== PI 18:1_20:5 ==

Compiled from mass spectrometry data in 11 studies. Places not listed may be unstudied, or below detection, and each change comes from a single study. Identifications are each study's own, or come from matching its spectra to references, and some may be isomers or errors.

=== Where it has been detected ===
• 17CM98 cells (Canis lupus familiaris); 1 study
• Abram cells (Canis lupus familiaris); 1 study
• Angus cells (Canis lupus familiaris); 1 study
• Bliley cells (Canis lupus familiaris); 1 study
• CML10C2 cells (Canis lupus familiaris); 1 study
• CML6M cells (Canis lupus familiaris); 1 study
• CMT12 cells (Canis lupus familiaris); 1 study
• CMT27 cells (Canis lupus familiaris); 1 study
• CTAC cells (Canis lupus familiaris); 1 study
• Cindy-HSA cells (Canis lupus familiaris); 1 study
• D17 cells (Canis lupus familiaris); 1 study
• DH82 cells (Canis lupus familiaris); 1 study
• Den-HSA cells (Canis lupus familiaris); 1 study
• Gracie cells (Canis lupus familiaris); 1 study
• HMPOS cells (Canis lupus familiaris); 1 study
• Jones cells (Canis lupus familiaris); 1 study
• McKinley cells (Canis lupus familiaris); 1 study
• Moresco cells (Canis lupus familiaris); 1 study
• Nike cells (Canis lupus familiaris); 1 study
• OS24 cells (Canis lupus familiaris); 1 study
• OSA8 cells (Canis lupus familiaris); 1 study
• PARKS cells (Canis lupus familiaris); 1 study
• SB cells (Canis lupus familiaris); 1 study
• STSA-1 cells (Canis lupus familiaris); 1 study
• Tyler1 cells (Canis lupus familiaris); 1 study
• Tyler2 cells (Canis lupus familiaris); 1 study
• Yamane cells (Canis lupus familiaris); 1 study
• skeletal muscle (Danio rerio); 1 study
• HEK293 cells (Homo sapiens); 1 study
• A549 cells (Homo sapiens); 1 study
• A549 cells (Homo sapiens with Rickettsia parkeri); 1 study
• MDA-MB-231 cells (Homo sapiens); 1 study
• Hep3B cells (Homo sapiens); 1 study
• RCC4 cells (Homo sapiens); 1 study
• MCF10A cells (Homo sapiens); 1 study
• C2C12 cells (Mus musculus); 1 study
• adrenal gland (Mus musculus); 1 study
• brown adipose tissue (Mus musculus); 1 study
• liver (Mus musculus); 1 study
• white adipose tissue (Mus musculus); 1 study
• NIH-3T3 cells (Mus musculus); 1 study
• adipose tissue (Mus musculus); 1 study
• KPC cells (Mus musculus); 1 study
• CD8+ T cells (Mus musculus); 1 study

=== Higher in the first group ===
• Fads2 knockout vs wild type — adrenal gland of 8-10 week old male C57BL/6J mice — 3.3× (n=3)
• Fads2 knockout vs wild type — brown adipose tissue of 8-10 week old male C57BL/6J mice — 3.5× (n=3)
• Fads2 knockout vs wild type — liver of 8-10 week old male C57BL/6J mice — 8× (n=3)
• omega-6/omega-3 ratio 1:2 vs 1:1 supplementation, in wild-type cells — human MCF-10A mammary epithelial cells — 1.8× (n=5)
• omega-6/omega-3 ratio 1:2 vs 1:1 supplementation, in PIK3CA H1047R/+ cells — human MCF-10A mammary epithelial cells — 1.7× (n=5)

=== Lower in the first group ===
• phosphoethanolamine (1 day) vs control medium — activated OT-I CD8+ T cells from mice expanded in culture — 2× (n=5)
• omega-6/omega-3 ratio 10:1 vs 1:1 supplementation, in wild-type cells — human MCF-10A mammary epithelial cells — 3× (n=5)
• omega-6/omega-3 ratio 10:1 vs 1:1 supplementation, in PIK3CA H1047R/+ cells — human MCF-10A mammary epithelial cells — 3.9× (n=5)
• valinomycin (6 h) vs DMSO vehicle — mouse NIH-3T3 fibroblasts — 2.8× (n=3)
• serum-free medium (24 h) vs DMSO vehicle in serum-containing medium — mouse NIH-3T3 fibroblasts — 1.5× (n=3)
• valinomycin (24 h) vs DMSO vehicle — mouse NIH-3T3 fibroblasts — 3.2× (n=3)
• cycloheximide (24 h) vs DMSO vehicle — mouse NIH-3T3 fibroblasts — 2.7× (n=3); this study has 3 more such comparisons